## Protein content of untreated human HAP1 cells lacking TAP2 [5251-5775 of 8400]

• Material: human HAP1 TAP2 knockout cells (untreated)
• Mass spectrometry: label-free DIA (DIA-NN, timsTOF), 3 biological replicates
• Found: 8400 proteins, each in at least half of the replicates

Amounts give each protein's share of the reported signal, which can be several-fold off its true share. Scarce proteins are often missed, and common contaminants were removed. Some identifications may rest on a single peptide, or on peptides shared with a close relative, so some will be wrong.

gene	protein	share (ppm)
MED22	Mediator of RNA polymerase II transcription subunit 22	29
EXO1	Exonuclease 1	29
UBE2B	Ubiquitin-conjugating enzyme E2 B	29
HECTD4	Probable E3 ubiquitin-protein ligase HECTD4	29
PIAS1	E3 SUMO-protein ligase PIAS1	29
RETREG1	Reticulophagy regulator 1	29
PIMREG	Protein PIMREG	29
CLASRP	CLK4-associating serine/arginine rich protein	29
SLC27A3	Long-chain fatty acid transport protein 3	29
ELMO2	Engulfment and cell motility protein 2	29
EXD2	Exonuclease 3'-5' domain-containing protein 2	29
LLGL2	LLGL scribble cell polarity complex component 2	29
TMEM129	E3 ubiquitin-protein ligase TM129	29
STXBP2	Syntaxin-binding protein 2	29
TRPS1	Zinc finger transcription factor Trps1	29
TPBG	Trophoblast glycoprotein	29
LENG1	Leukocyte receptor cluster member 1	29
ARID4B	AT-rich interactive domain-containing protein 4B	29
RWDD1	RWD domain-containing protein 1	29
MCRIP1	Mapk-regulated corepressor-interacting protein 1	29
UIMC1	BRCA1-A complex subunit RAP80	29
KAT6A	Histone acetyltransferase KAT6A	29
NDUFAF1	Complex I intermediate-associated protein 30, mitochondrial	29
WRN	Bifunctional 3'-5' exonuclease/ATP-dependent helicase WRN	29
TIMM22	Mitochondrial import inner membrane translocase subunit Tim22	29
TCEAL3	Transcription elongation factor A protein-like 3	29
PXN	Paxillin	29
EHBP1	EH domain-binding protein 1	29
TBPL1	TATA box-binding protein-like 1	29
CPNE8	Copine-8	29
PLA2G15	Lysosomal phospholipase A and acyltransferase	29
TAF12	Transcription initiation factor TFIID subunit 12	29
CRACD	Capping protein-inhibiting regulator of actin dynamics	29
P4HTM	Transmembrane prolyl 4-hydroxylase	29
ANAPC16	Anaphase-promoting complex subunit 16	29
ATG2A	Autophagy-related protein 2 homolog A	29
P3H3	Prolyl 3-hydroxylase 3	29
NHSL3	NHS-like protein 3	29
BICRA	BRD4-interacting chromatin-remodeling complex-associated protein	29
PLD6	Mitochondrial cardiolipin hydrolase	29
RBM33	RNA-binding protein 33	29
TMEM223	Transmembrane protein 223	29
POGK	Pogo transposable element with KRAB domain	29
SIN3B	Paired amphipathic helix protein Sin3b	29
TRAPPC14	Trafficking protein particle complex subunit 14	29
MEX3D	RNA-binding protein MEX3D	29
ALKBH4	Alpha-ketoglutarate-dependent dioxygenase alkB homolog 4	29
TSBP1	Testis-expressed basic protein 1	29
FAM83H	Protein FAM83H	29
TBC1D10B	TBC1 domain family member 10B	29
PCGF6	Polycomb group RING finger protein 6	29
TOP3B	DNA topoisomerase 3-beta-1	29
RALBP1	RalA-binding protein 1	29
PDLIM2	PDZ and LIM domain protein 2	29
FBXO11	F-box only protein 11	29
CMIP	C-Maf-inducing protein	29
DESI1	Desumoylating isopeptidase 1	29
CDH6	Cadherin-6	29
SLC49A4	Solute carrier family 49 member 4	29
LAMA5	Laminin subunit alpha-5	29
CGAS	Cyclic GMP-AMP synthase	29
BANP	Protein BANP	29
ZGPAT	Zinc finger CCCH-type with G patch domain-containing protein	29
CDC42EP4	Cdc42 effector protein 4	29
KLHL12	Kelch-like protein 12	29
NRP1	Neuropilin-1	29
TM7SF2	Delta(14)-sterol reductase TM7SF2	29
WBP4	WW domain-binding protein 4	29
IFT74	Intraflagellar transport protein 74 homolog	29
NOL12	Nucleolar protein 12	29
DMD	Dystrophin	29
DCP1B	mRNA-decapping enzyme 1B	29
TRIM58	E3 ubiquitin-protein ligase TRIM58	29
MANEA	Glycoprotein endo-alpha-1,2-mannosidase	29
NARF	Nuclear prelamin A recognition factor	29
ZNF219	Zinc finger protein 219	29
PHKG2	Phosphorylase b kinase gamma catalytic chain, liver/testis isoform	29
SALL3	Sal-like protein 3	29
FHL3	Four and a half LIM domains protein 3	28
SS18	Protein SSXT	28
SEZ6L2	Seizure 6-like protein 2	28
TNRC6A	Trinucleotide repeat-containing gene 6A protein	28
NMI	N-myc-interactor	28
MZT2A	Mitotic-spindle organizing protein 2A	28
RERE	Arginine-glutamic acid dipeptide repeats protein	28
CHCHD1	Small ribosomal subunit protein mS37	28
ATP9A	Probable phospholipid-transporting ATPase IIA	28
PRSS12	Neurotrypsin	28
SLC6A6	Sodium- and chloride-dependent taurine transporter	28
EFHD1	EF-hand domain-containing protein D1	28
GLIPR2	Golgi-associated plant pathogenesis-related protein 1	28
BCHE	Cholinesterase	28
MARF1	Meiosis regulator and mRNA stability factor 1	28
SLC25A14	Brain mitochondrial carrier protein 1	28
ISCA1	Iron-sulfur cluster assembly 1 homolog, mitochondrial	28
PIP4K2A	Phosphatidylinositol 5-phosphate 4-kinase type-2 alpha	28
SGPP1	Sphingosine-1-phosphate phosphatase 1	28
RECQL5	ATP-dependent DNA helicase Q5	28
ARHGAP8	Rho GTPase-activating protein 8	28
MYO9A	Unconventional myosin-IXa	28
CLCN3	H(+)/Cl(-) exchange transporter 3	28
ADNP2	Activity-dependent neuroprotector homeobox protein 2	28
ATAT1	Alpha-tubulin N-acetyltransferase 1	28
NPRL3	GATOR1 complex protein NPRL3	28
COL18A1	Collagen alpha-1(XVIII) chain	28
OSBPL1A	Oxysterol-binding protein-related protein 1	28
VANGL1	Vang-like protein 1	28
SELENOK	Selenoprotein K	28
USP42	Ubiquitin carboxyl-terminal hydrolase 42	28
CMTR2	Cap-specific mRNA (nucleoside-2'-O-)-methyltransferase 2	28
WAC	WW domain-containing adapter protein with coiled-coil	28
DENND1A	DENN domain-containing protein 1A	28
LRRFIP2	Leucine-rich repeat flightless-interacting protein 2	28
MICALL1	MICAL-like protein 1	28
CLGN	Calmegin	28
ESPL1	Separin	28
ESCO2	N-acetyltransferase ESCO2	28
KCTD3	BTB/POZ domain-containing protein KCTD3	28
RHPN2	Rhophilin-2	28
PPFIBP1	Liprin-beta-1	28
ZNF507	Zinc finger protein 507	28
RTN4RL2	Reticulon-4 receptor-like 2	28
NR2C2	Nuclear receptor subfamily 2 group C member 2	28
MCM10	Protein MCM10 homolog	28
TAF5L	TAF5-like RNA polymerase II p300/CBP-associated factor-associated factor 65 kDa subunit 5L	28
SLC43A1	Large neutral amino acids transporter small subunit 3	28
NOCT	Nocturnin	28
PANX1	Pannexin-1	28
RAP2C	Ras-related protein Rap-2c	28
UQCRQ	Cytochrome b-c1 complex subunit 8	28
C5orf24	UPF0461 protein C5orf24	28
PRCC	Proline-rich protein PRCC	28
NET1	Neuroepithelial cell-transforming gene 1 protein	28
ZCCHC17	Zinc finger CCHC domain-containing protein 17	28
INO80E	INO80 complex subunit E	28
TRAPPC6B	Trafficking protein particle complex subunit 6B	28
GYG2	Glycogenin-2	28
PIP4P1	Type 1 phosphatidylinositol 4,5-bisphosphate 4-phosphatase	28
PKNOX1	Homeobox protein PKNOX1	28
CERS5	Ceramide synthase 5	28
FAM177A1	Protein FAM177A1	28
PRKAR2B	cAMP-dependent protein kinase type II-beta regulatory subunit	28
IP6K1	Inositol hexakisphosphate kinase 1	28
CSNK1G1	Casein kinase I isoform gamma-1	28
METTL14	N(6)-adenosine-methyltransferase non-catalytic subunit METTL14	28
CBX4	E3 SUMO-protein ligase CBX4	28
THAP12	52 kDa repressor of the inhibitor of the protein kinase	28
PIEZO1	Piezo-type mechanosensitive ion channel component 1	28
METTL21A	Protein N-lysine methyltransferase METTL21A	28
MUL1	Mitochondrial ubiquitin ligase activator of NFKB 1	28
PIGG	GPI ethanolamine phosphate transferase 2, catalytic subunit	28
ADAM9	Disintegrin and metalloproteinase domain-containing protein 9	28
TTC9C	Tetratricopeptide repeat protein 9C	28
DNAJC1	DnaJ homolog subfamily C member 1	28
STBD1	Starch-binding domain-containing protein 1	28
LAMB1	Laminin subunit beta-1	28
SDF2	Stromal cell-derived factor 2	28
PHLPP1	PH domain leucine-rich repeat-containing protein phosphatase 1	28
RHOF	Rho-related GTP-binding protein RhoF	28
POMK	Protein O-mannose kinase	28
DHRS1	Dehydrogenase/reductase SDR family member 1	28
GABARAP	Gamma-aminobutyric acid receptor-associated protein	28
PDSS2	All trans-polyprenyl-diphosphate synthase PDSS2	28
TCF12	Transcription factor 12	28
FBXL6	F-box/LRR-repeat protein 6	28
ITPKA	Inositol-trisphosphate 3-kinase A	28
TYSND1	Peroxisomal leader peptide-processing protease	28
PSMB8	Proteasome subunit beta type-8	28
TMEM38B	Trimeric intracellular cation channel type B	28
EPAS1	Endothelial PAS domain-containing protein 1	28
CCDC14	Coiled-coil domain-containing protein 14	27
APOL2	Apolipoprotein L2	27
ABHD17B	Alpha/beta hydrolase domain-containing protein 17B	27
KDM4A	Lysine-specific demethylase 4A	27
DONSON	Protein downstream neighbor of Son	27
SUPT7L	STAGA complex 65 subunit gamma	27
SENP2	Sentrin-specific protease 2	27
CHPF	Chondroitin sulfate synthase 2	27
TM9SF1	Transmembrane 9 superfamily member 1	27
TEFM	Transcription elongation factor, mitochondrial	27
FBLIM1	Filamin-binding LIM protein 1	27
ZFP91	E3 ubiquitin-protein ligase ZFP91	27
TAF6L	TAF6-like RNA polymerase II p300/CBP-associated factor-associated factor 65 kDa subunit 6L	27
DDX55	ATP-dependent RNA helicase DDX55	27
ZCCHC9	Zinc finger CCHC domain-containing protein 9	27
CNOT8	CCR4-NOT transcription complex subunit 8	27
FNBP1L	Formin-binding protein 1-like	27
DNAJC30	DnaJ homolog subfamily C member 30, mitochondrial	27
USP40	Ubiquitin carboxyl-terminal hydrolase 40	27
HMGN3	High mobility group nucleosome-binding domain-containing protein 3	27
TRIM38	E3 ubiquitin-protein ligase TRIM38	27
POT1	Protection of telomeres protein 1	27
DNAJB2	DnaJ homolog subfamily B member 2	27
RETREG3	Reticulophagy regulator 3	27
DNAJC6	Auxilin	27
TMBIM6	Bax inhibitor 1	27
C8orf82	UPF0598 protein C8orf82	27
KLC3	Kinesin light chain 3	27
AMD1	S-adenosylmethionine decarboxylase proenzyme	27
ALCAM	CD166 antigen	27
TOR1B	Torsin-1B	27
SGSH	N-sulphoglucosamine sulphohydrolase	27
BARD1	BRCA1-associated RING domain protein 1	27
MTNAP1	Mitochondrial nucleoid-associated protein 1	27
RLIG1	RNA ligase 1	27
FBXL19	F-box/LRR-repeat protein 19	27
CKS2	Cyclin-dependent kinases regulatory subunit 2	27
PYROXD1	Pyridine nucleotide-disulfide oxidoreductase domain-containing protein 1	27
ZNF385B	Zinc finger protein 385B	27
AIF1L	Allograft inflammatory factor 1-like	27
KRAS	GTPase KRas	27
ZNF512B	Zinc finger protein 512B	27
D2HGDH	D-2-hydroxyglutarate dehydrogenase, mitochondrial	27
MYO19	Unconventional myosin-XIX	27
PXMP2	Peroxisomal membrane protein 2	27
VPS26C	Vacuolar protein sorting-associated protein 26C	27
DENND4A	C-myc promoter-binding protein	27
CD151	CD151 antigen	27
PRKCZ	Protein kinase C zeta type	27
MAF1	Repressor of RNA polymerase III transcription MAF1 homolog	27
ATM	Serine-protein kinase ATM	27
CTIF	CBP80/20-dependent translation initiation factor	27
OXNAD1	Oxidoreductase NAD-binding domain-containing protein 1	27
AIRIM	AFG2-interacting ribosome maturation factor	27
ANKRD27	Ankyrin repeat domain-containing protein 27	27
RBFA	Putative ribosome-binding factor A, mitochondrial	27
TMEM68	DGAT1/2-independent enzyme synthesizing storage lipids	27
ARID5B	AT-rich interactive domain-containing protein 5B	27
OXR1	Oxidation resistance protein 1	27
GLI2	Zinc finger protein GLI2	27
TMBIM1	Protein lifeguard 3	27
GCHFR	GTP cyclohydrolase 1 feedback regulatory protein	27
LSM10	U7 snRNA-associated Sm-like protein LSm10	27
STK3	Serine/threonine-protein kinase 3	27
PRELID1	PRELI domain-containing protein 1, mitochondrial	27
SIPA1L1	Signal-induced proliferation-associated 1-like protein 1	27
MRTFB	Myocardin-related transcription factor B	27
KLHL36	Kelch-like protein 36	27
C2CD4C	C2 calcium-dependent domain-containing protein 4C	27
PER3	Period circadian protein homolog 3	27
UBR3	E3 ubiquitin-protein ligase UBR3	27
NEIL2	Endonuclease 8-like 2	27
MCUB	Calcium uniporter regulatory subunit MCUb, mitochondrial	27
PROSER2	Proline and serine-rich protein 2	27
TECPR2	Tectonin beta-propeller repeat-containing protein 2	27
FAM193A	Protein FAM193A	27
RXRA	Retinoic acid receptor RXR-alpha	27
DGKZ	Diacylglycerol kinase zeta	27
DDX59	Probable ATP-dependent RNA helicase DDX59	27
H1-6	Histone H1t	27
MSL2	E3 ubiquitin-protein ligase MSL2	27
SLC12A7	Solute carrier family 12 member 7	27
METTL17	Ribosome assembly protein METTL17, mitochondrial	27
WIPI2	WD repeat domain phosphoinositide-interacting protein 2	27
ARHGEF26	Rho guanine nucleotide exchange factor 26	27
VPS54	Vacuolar protein sorting-associated protein 54	27
CTTNBP2	Cortactin-binding protein 2	27
MEX3C	RNA-binding E3 ubiquitin-protein ligase MEX3C	27
CMPK2	UMP-CMP kinase 2, mitochondrial	27
IFT25	Intraflagellar transport protein 25 homolog	27
SORL1	Sortilin-related receptor	27
CYB5R4	Cytochrome b5 reductase 4	27
MFSD5	Molybdate-anion transporter	27
EPN2	Epsin-2	27
DIPK1B	Divergent protein kinase domain 1B	27
NR2F1	COUP transcription factor 1	27
FZD2	Frizzled-2	27
HAUS3	HAUS augmin-like complex subunit 3	27
MT-ATP8	ATP synthase F(0) complex subunit 8	27
HIPK2	Homeodomain-interacting protein kinase 2	27
MAST2	Microtubule-associated serine/threonine-protein kinase 2	27
DAB2	Disabled homolog 2	27
CCDC85C	Coiled-coil domain-containing protein 85C	27
GALNT7	N-acetylgalactosaminyltransferase 7	27
GOLGA1	Golgin subfamily A member 1	27
STX4	Syntaxin-4	27
ELOF1	Transcription elongation factor 1 homolog	27
MFGE8	Lactadherin	27
ZNHIT2	Zinc finger HIT domain-containing protein 2	27
FUCA2	Plasma alpha-L-fucosidase	26
EML1	Echinoderm microtubule-associated protein-like 1	26
DGKA	Diacylglycerol kinase alpha	26
BLOC1S3	Biogenesis of lysosome-related organelles complex 1 subunit 3	26
STIM2	Stromal interaction molecule 2	26
IKBKB	Inhibitor of nuclear factor kappa-B kinase subunit beta	26
SGTB	Small glutamine-rich tetratricopeptide repeat-containing protein beta	26
RCE1	CAAX prenyl protease 2	26
MRPL30	Large ribosomal subunit protein uL30m	26
LRCH1	Leucine-rich repeat and calponin homology domain-containing protein 1	26
PEAK1	Inactive tyrosine-protein kinase PEAK1	26
SCRN3	Secernin-3	26
PIK3CA	Phosphatidylinositol 4,5-bisphosphate 3-kinase catalytic subunit alpha isoform	26
CD81	CD81 antigen	26
TBL1X	F-box-like/WD repeat-containing protein TBL1X	26
KIF7	Kinesin-like protein KIF7	26
MORC2	ATPase MORC2	26
KIFAP3	Kinesin-associated protein 3	26
PTPRA	Receptor-type tyrosine-protein phosphatase alpha	26
PPP2R3B	Serine/threonine-protein phosphatase 2A regulatory subunit B'' subunit beta	26
RALGAPA1	Ral GTPase-activating protein subunit alpha-1	26
MTMR12	Myotubularin-related protein 12	26
COL6A2	Collagen alpha-2(VI) chain	26
PRKD1	Serine/threonine-protein kinase D1	26
EHBP1L1	EH domain-binding protein 1-like protein 1	26
FREM2	FRAS1-related extracellular matrix protein 2	26
PLEKHF1	Pleckstrin homology domain-containing family F member 1	26
BLOC1S1	Biogenesis of lysosome-related organelles complex 1 subunit 1	26
PARL	Presenilin-associated rhomboid-like protein, mitochondrial	26
GPATCH1	G patch domain-containing protein 1	26
EXTL3	Exostosin-like 3	26
PNMA1	Paraneoplastic antigen Ma1	26
LIMCH1	LIM and calponin homology domains-containing protein 1	26
PRKX	cAMP-dependent protein kinase catalytic subunit PRKX	26
ARHGEF17	Rho guanine nucleotide exchange factor 17	26
CCDC61	Centrosomal protein CCDC61	26
PHYH	Phytanoyl-CoA dioxygenase, peroxisomal	26
FARS2	Phenylalanine--tRNA ligase, mitochondrial	26
SNX8	Sorting nexin-8	26
DPH7	Diphthine methyltransferase	26
NFX1	Transcriptional repressor NF-X1	26
POLR3K	DNA-directed RNA polymerase III subunit RPC10	26
MGRN1	E3 ubiquitin-protein ligase MGRN1	26
ELP6	Elongator complex protein 6	26
ASPM	Abnormal spindle-like microcephaly-associated protein	26
CALCOCO2	Calcium-binding and coiled-coil domain-containing protein 2	26
HEATR5B	HEAT repeat-containing protein 5B	26
CD109	CD109 antigen	26
MIA2	Melanoma inhibitory activity protein 2	26
NCOA2	Nuclear receptor coactivator 2	26
RUFY2	RUN and FYVE domain-containing protein 2	26
PIGW	Glucosaminyl-phosphatidylinositol-acyltransferase PIGW	26
MED19	Mediator of RNA polymerase II transcription subunit 19	26
USP37	Ubiquitin carboxyl-terminal hydrolase 37	26
ALKBH3	Alpha-ketoglutarate-dependent dioxygenase alkB homolog 3	26
NT5C1A	Cytosolic 5'-nucleotidase 1A	26
MEIS1	Homeobox protein Meis1	26
STK32C	Serine/threonine-protein kinase 32C	26
SATB2	DNA-binding protein SATB2	26
KCTD9	BTB/POZ domain-containing protein KCTD9	26
CDCA7L	Cell division cycle-associated 7-like protein	26
LENG9	Leukocyte receptor cluster member 9	26
GPRC5C	G-protein coupled receptor family C group 5 member C	26
PTTG1IP	Pituitary tumor-transforming gene 1 protein-interacting protein	26
TAOK3	Serine/threonine-protein kinase TAO3	26
TCTN3	Tectonic-3	26
EEPD1	Endonuclease/exonuclease/phosphatase family domain-containing protein 1	26
LPCAT3	Lysophospholipid acyltransferase 5	26
TTC39C	Tetratricopeptide repeat protein 39C	26
ARHGEF11	Rho guanine nucleotide exchange factor 11	26
SNTA1	Alpha-1-syntrophin	26
SLC35E1	Solute carrier family 35 member E1	26
GTPBP8	GTP-binding protein 8	26
BLOC1S4	Biogenesis of lysosome-related organelles complex 1 subunit 4	26
MALT1	Mucosa-associated lymphoid tissue lymphoma translocation protein 1	26
TMEM50A	Transmembrane protein 50A	26
FAM76A	Protein FAM76A	26
CCDC93	Coiled-coil domain-containing protein 93	26
ASAP1	Arf-GAP with SH3 domain, ANK repeat and PH domain-containing protein 1	26
COX7A2L	Cytochrome c oxidase subunit 7A2-like, mitochondrial	26
FGFR1OP2	FGFR1 oncogene partner 2	26
BCL7B	B-cell CLL/lymphoma 7 protein family member B	26
NEURL4	Neuralized-like protein 4	26
TMEM260	Protein O-mannosyl-transferase TMEM260	26
WDR81	WD repeat-containing protein 81	26
NUDT4	Diphosphoinositol polyphosphate phosphohydrolase 2	26
SEC14L1	SEC14-like protein 1	26
EXT2	Exostosin-2	26
RPUSD3	Mitochondrial mRNA pseudouridine synthase RPUSD3	26
RNASET2	Ribonuclease T2	26
SPG7	Mitochondrial inner membrane m-AAA protease component paraplegin	26
SARM1	NAD(+) hydrolase SARM1	26
NANP	N-acylneuraminate-9-phosphatase	26
PLCG2	1-phosphatidylinositol 4,5-bisphosphate phosphodiesterase gamma-2	26
ENTR1	Endosome-associated-trafficking regulator 1	26
PRXL2C	Peroxiredoxin-like 2C	26
TRUB2	Pseudouridylate synthase TRUB2, mitochondrial	26
LIN37	Protein lin-37 homolog	25
CASC3	Protein CASC3	25
STX10	Syntaxin-10	25
BIRC2	Baculoviral IAP repeat-containing protein 2	25
NAA40	N-alpha-acetyltransferase 40	25
RANGRF	Ran guanine nucleotide release factor	25
PALS1	Protein PALS1	25
MED13	Mediator of RNA polymerase II transcription subunit 13	25
REPIN1	DNA-binding protein REPIN1	25
SMYD4	Protein-lysine N-methyltransferase SMYD4	25
ZYG11B	Protein zyg-11 homolog B	25
FAM98C	Protein FAM98C	25
RAPGEF1	Rap guanine nucleotide exchange factor 1	25
CTSH	Pro-cathepsin H	25
PPFIBP2	Liprin-beta-2	25
YAF2	YY1-associated factor 2	25
FAM117B	Protein FAM117B	25
SNTB1	Beta-1-syntrophin	25
ORMDL3	ORM1-like protein 3	25
LPIN1	Phosphatidate phosphatase LPIN1	25
ZC3H4	Zinc finger CCCH domain-containing protein 4	25
UNC93B1	Protein unc-93 homolog B1	25
BRWD1	Bromodomain and WD repeat-containing protein 1	25
IKBKG	NF-kappa-B essential modulator	25
GNAO1	Guanine nucleotide-binding protein G(o) subunit alpha	25
NUB1	NEDD8 ultimate buster 1	25
DNA2	DNA replication ATP-dependent helicase/nuclease DNA2	25
C1orf198	Uncharacterized protein C1orf198	25
SYF2	Pre-mRNA-splicing factor SYF2	25
ARHGAP19	Rho GTPase-activating protein 19	25
TAF3	Transcription initiation factor TFIID subunit 3	25
MTM1	Myotubularin	25
CHKA	Choline kinase alpha	25
PCTP	Phosphatidylcholine transfer protein	25
MTFMT	Methionyl-tRNA formyltransferase, mitochondrial	25
SUOX	Sulfite oxidase, mitochondrial	25
ZNF22	Zinc finger protein 22	25
DIRAS1	GTP-binding protein Di-Ras1	25
CHCHD5	Coiled-coil-helix-coiled-coil-helix domain-containing protein 5	25
DPYSL3	Dihydropyrimidinase-related protein 3	25
KLHDC3	Kelch domain-containing protein 3	25
MKNK1	MAP kinase-interacting serine/threonine-protein kinase 1	25
EBF3	Transcription factor COE3	25
POU3F2	POU domain, class 3, transcription factor 2	25
ODR4	Protein odr-4 homolog	25
HAUS7	HAUS augmin-like complex subunit 7	25
ASXL2	Putative Polycomb group protein ASXL2	25
NUMBL	Numb-like protein	25
SEPSECS	O-phosphoseryl-tRNA(Sec) selenium transferase	25
BRPF1	Peregrin	25
TRAPPC10	Trafficking protein particle complex subunit 10	25
SLC7A6	Y+L amino acid transporter 2	25
MMS22L	Protein MMS22-like	25
TBC1D24	TBC1 domain family member 24	25
RLF	Zinc finger protein Rlf	25
TCEAL1	Transcription elongation factor A protein-like 1	25
GFER	FAD-linked sulfhydryl oxidase ALR	25
SPATS2L	SPATS2-like protein	25
NCR3LG1	Natural cytotoxicity triggering receptor 3 ligand 1	25
PCCA	Propionyl-CoA carboxylase alpha chain, mitochondrial	25
ZNF800	Zinc finger protein 800	25
ABHD15	Protein ABHD15	25
TRDMT1	tRNA (cytosine(38)-C(5))-methyltransferase	25
TIMM17A	Mitochondrial import inner membrane translocase subunit Tim17-A	25
ACBD5	Acyl-CoA-binding domain-containing protein 5	25
COG2	Conserved oligomeric Golgi complex subunit 2	25
GTF2H4	General transcription factor IIH subunit 4	25
DDRGK1	DDRGK domain-containing protein 1	25
DHX34	Probable ATP-dependent RNA helicase DHX34	25
JAK1	Tyrosine-protein kinase JAK1	25
NDUFA7	NADH dehydrogenase [ubiquinone] 1 alpha subcomplex subunit 7	25
WWC2	Protein WWC2	25
DHRS13	Dehydrogenase/reductase SDR family member 13	25
SMCR8	Guanine nucleotide exchange protein SMCR8	25
ERCC4	DNA repair endonuclease XPF	25
EEF1AKMT2	EEF1A lysine methyltransferase 2	25
TMEM131	Transmembrane protein 131	25
KIF18A	Kinesin-like protein KIF18A	25
BCL7A	B-cell CLL/lymphoma 7 protein family member A	25
KAT5	Histone acetyltransferase KAT5	25
MTBP	Mdm2-binding protein	25
TP53I11	Tumor protein p53-inducible protein 11	25
FGD1	FYVE, RhoGEF and PH domain-containing protein 1	25
CNOT4	CCR4-NOT transcription complex subunit 4	25
EMSY	BRCA2-interacting transcriptional repressor EMSY	25
LRRC8C	Volume-regulated anion channel subunit LRRC8C	25
CDCA3	Cell division cycle-associated protein 3	25
CYB5D2	Neuferricin	25
MRPL28	Large ribosomal subunit protein bL28m	25
HIC2	Hypermethylated in cancer 2 protein	25
UBE3D	E3 ubiquitin-protein ligase E3D	25
CIR1	Corepressor interacting with RBPJ 1	25
BMI1	Polycomb complex protein BMI-1	25
BCL2L12	Bcl-2-like protein 12	25
CLK2	Dual specificity protein kinase CLK2	25
HEATR6	HEAT repeat-containing protein 6	25
ELOVL1	Very long chain fatty acid elongase 1	25
FRA10AC1	Protein FRA10AC1	25
KIF3B	Kinesin-like protein KIF3B	25
MSRB2	Methionine-R-sulfoxide reductase B2, mitochondrial	25
UQCRB	Cytochrome b-c1 complex subunit 7	25
SLC35A3	UDP-N-acetylglucosamine transporter	25
ENDOD1	Endonuclease domain-containing 1 protein	25
AJUBA	LIM domain-containing protein ajuba	25
DIS3L	DIS3-like exonuclease 1	25
TDRD7	Tudor domain-containing protein 7	25
PPM1E	Protein phosphatase 1E	25
MECOM	Histone-lysine N-methyltransferase MECOM	25
CNTNAP3B/CNTNAP3	Contactin-associated protein-like 3B	25
MDP1	Magnesium-dependent phosphatase 1	24
GMPR	GMP reductase 1	24
ALG13	UDP-N-acetylglucosamine transferase subunit ALG13	24
FTSJ1	tRNA (cytidine(32)/guanosine(34)-2'-O)-methyltransferase	24
MED28	Mediator of RNA polymerase II transcription subunit 28	24
MLYCD	Malonyl-CoA decarboxylase, mitochondrial	24
SIAE	Sialate O-acetylesterase	24
SYTL4	Synaptotagmin-like protein 4	24
RASAL2	Ras GTPase-activating protein nGAP	24
NCS1	Neuronal calcium sensor 1	24
NUDT4B	Diphosphoinositol polyphosphate phosphohydrolase NUDT4B	24
MRPS30	Large ribosomal subunit protein mL65	24
INSR	Insulin receptor	24
NTAN1	Protein N-terminal asparagine amidohydrolase	24
CCNL1	Cyclin-L1	24
PRKRIP1	PRKR-interacting protein 1	24
GNPTAB	N-acetylglucosamine-1-phosphotransferase subunits alpha/beta	24
FUNDC2	FUN14 domain-containing protein 2	24
ZNF629	Zinc finger protein 629	24
PPP4R4	Serine/threonine-protein phosphatase 4 regulatory subunit 4	24
GSDME	Gasdermin-E	24
PLEKHG1	Pleckstrin homology domain-containing family G member 1	24
L3MBTL2	Lethal(3)malignant brain tumor-like protein 2	24
SIRT2	NAD-dependent protein deacetylase sirtuin-2	24
ATXN7L3B	Ataxin-7-like protein 3B	24
N4BP2	NEDD4-binding protein 2	24
PATJ	InaD-like protein	24
INPP5F	Phosphatidylinositide phosphatase SAC2	24
TMEM115	Transmembrane protein 115	24
EFR3A	Protein EFR3 homolog A	24
GCC2	GRIP and coiled-coil domain-containing protein 2	24
EVI5	Ecotropic viral integration site 5 protein homolog	24
ISG15	Ubiquitin-like protein ISG15	24
COX16	Cytochrome c oxidase assembly protein COX16 homolog, mitochondrial	24
YIF1B	Protein YIF1B	24
LRRC8E	Volume-regulated anion channel subunit LRRC8E	24
VPS41	Vacuolar protein sorting-associated protein 41 homolog	24
PPP1R2	Protein phosphatase inhibitor 2	24
DGKE	Diacylglycerol kinase epsilon	24
HDAC7	Histone deacetylase 7	24